Title: Homo sapiens ARHGEF39, Rho guanine nucleotide exchange factor 39 [Q8N4T4]

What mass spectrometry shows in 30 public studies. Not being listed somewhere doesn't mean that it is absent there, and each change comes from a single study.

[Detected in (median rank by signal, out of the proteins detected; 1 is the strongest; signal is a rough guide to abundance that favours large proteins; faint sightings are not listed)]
• blastocyst; #2000 of 5800 (1 study)
• A549 cells; #3800 of 7000 (2 studies, 3800 to 3900)
• HAP1 cells; #4700 of 7100 (1 study)
• LS1034 cells; #5100 of 7900 (1 study)
• induced pluripotent stem cells; #5400 of 7900 (1 study)
• SK-MEL-28 cells; #6600 of 11000 (1 study)
• MDA-MB-468 cells; #6600 of 11000 (1 study)
• HEK293 cells; #6200 of 9300 (2 studies, 5000 to 7400)
• HCT116 cells; #7100 of 11000 (1 study)
• iPSC-derived cardiomyocytes; #7700 of 11000 (1 study)

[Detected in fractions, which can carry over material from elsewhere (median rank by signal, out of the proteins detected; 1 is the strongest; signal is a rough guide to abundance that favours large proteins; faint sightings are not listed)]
• MOLM-14 cells, extracellular vesicles; #570 of 2800 (1 study)
• DOK cells, migrasomes; #660 of 2300 (1 study)

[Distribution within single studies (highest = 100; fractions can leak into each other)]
• HCC70 cells 100, SK-BR-3 cells 43, HCC1937 cells 42, BT-549 cells 39, down to MCF7 cells 30
• CAL-51 cells 100, HCC1143 cells 67, T47D cells 59, BT-20 cells 58, down to HCC1419 cells 39
• COG-LL-356h cells 100, MHH-CALL-2 cells 95, KOPN-8 cells 87, CCRF-CEM cells 86, down to 697 cells 30
• fractions of neural stem cells: nucleus 100, whole 36, cytosol 31

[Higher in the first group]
• EBV infection (4 days) vs uninfected [primary B cells isolated from human peripheral blood and cultured]: 4.3-fold (n=3)
• chronic heat stress 39 °C for 1 day vs 37 °C, wild type [human HEK293T cells]: 3.2-fold (n=3)
• chronic heat stress 39 °C for 4 days vs 37 °C, wild type [human HEK293T cells]: 2.2-fold (n=3)
• 100 nM CG-428 (2 h) vs DMSO [human KM-12 colorectal cancer cells]: 1.6-fold (n=3)

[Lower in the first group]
• cisplatin vs dimethylformamide vehicle [human A549 lung carcinoma cells]: 6.9-fold (n=5)
• Torin plus ATR inhibitor vs Torin alone [cultured human cells (FamB set)]: 1.5-fold (n=4)
• embryoid body differentiation vs undifferentiated stem cells [embryoid bodies differentiated from human H9 embryonic stem cells vs human H9 embryonic stem cells]: 1.4-fold (n=3)
• CB039 (24 h) vs DMSO [human HCT-116 colon cancer cells]: 1.7-fold (n=4)
• auxin-induced UPF1 depletion (24 h) vs DMSO [human HCT116 cells with auxin-inducible degron-tagged UPF1]: 2.3-fold (n=4)
• hypoxia (1% O2, 1 week) vs normoxia (21% O2) [human HEK293 wild-type cells]: quantified only in Normoxia (n=3)
• chronic heat stress 39 °C for 1 day vs 37 °C, Hsp90α knockout [human HEK293T cells]: 1.6-fold (n=3)
• chronic heat stress 39 °C for 1 day vs 37 °C, Hsp90β knockout [human HEK293T cells]: 2-fold (n=3)
• MERS-CoV infection (24 h) vs mock [human Huh7 hepatoma cells]: 1.3-fold (n=3)
• day 1 vs day 0 of neuronal differentiation [H9 human embryonic stem cells differentiating into induced neurons by NGN2 induction]: 1.5-fold (n=2)
• day 2 vs day 0 of neuronal differentiation [H9 human embryonic stem cells differentiating into induced neurons by NGN2 induction]: 1.3-fold (n=2)
• day 4 vs day 0 of neuronal differentiation [H9 human embryonic stem cells differentiating into induced neurons by NGN2 induction]: 5-fold (n=2)
• day 6 vs day 0 of neuronal differentiation [H9 human embryonic stem cells differentiating into induced neurons by NGN2 induction]: 4.9-fold (n=2); this study has 3 more such comparisons
• pitavastatin (24 h) vs DMSO, in BRAF-inhibitor resistant cells [human K029A melanoma cells]: 1.3-fold (n=3)
• 100 nM crenolanib vs DMSO control [extracellular vesicles secreted by human MOLM-14 acute myeloid leukemia cells]: 2.5-fold (n=3)
• 10 nM crenolanib plus 50 nM HPI-1 vs DMSO control [extracellular vesicles secreted by human MOLM-14 acute myeloid leukemia cells]: 2-fold (n=3)
• IFN-γ (48 h) vs no IFN-γ, both with negative control siRNA [human NCI-H1944 lung adenocarcinoma cells]: 1.4-fold (n=3)
• IFN-γ (24 h) vs no IFN-γ, both with PTP4A1 siRNA [human NCI-H1944 lung adenocarcinoma cells]: 1.6-fold (n=3)
• IFN-γ (48 h) vs no IFN-γ, both with PTP4A1 siRNA [human NCI-H1944 lung adenocarcinoma cells]: 2-fold (n=3)
• PRLX-93936 (500 nM, 10 h) vs DMSO [human PANC-1 pancreatic cancer cells]: 2.1-fold (n=3)
• hypoxia vs normoxia, both at pH 6.4 [human SW1222 colorectal cancer cells]: 2.3-fold (n=3)
• acidic pH 6.4 vs pH 7.4, both in hypoxia [human SW1222 colorectal cancer cells]: 3-fold (n=3)
• 2% DMSO vs N2B27 medium without DMSO [human naive pluripotent stem cells differentiated in 2D culture toward trophectoderm]: 1.5-fold

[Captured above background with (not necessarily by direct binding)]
• wild-type envelope pull-down vs control pull-down [anti-FLAG pull-downs from human Huh7 cells expressing FLAG-tagged dengue virus envelope protein]: quantified only in Huh7 WT E (n=3)
• E273T envelope pull-down vs control pull-down [anti-FLAG pull-downs from human Huh7 cells expressing FLAG-tagged dengue virus envelope protein]: quantified only in Huh7 E273T (n=3)

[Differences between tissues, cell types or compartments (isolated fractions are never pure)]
• 100,000 g pellet vs 10,000 g pellet [extracellular vesicles from conditioned medium of human Jurkat cells]: 1.6-fold higher (n=3)
• nucleus vs whole cell input [human neural stem cells]: 2.4-fold higher (n=4)
• nucleus vs cytosol [human neural stem cells]: 3-fold higher (n=4)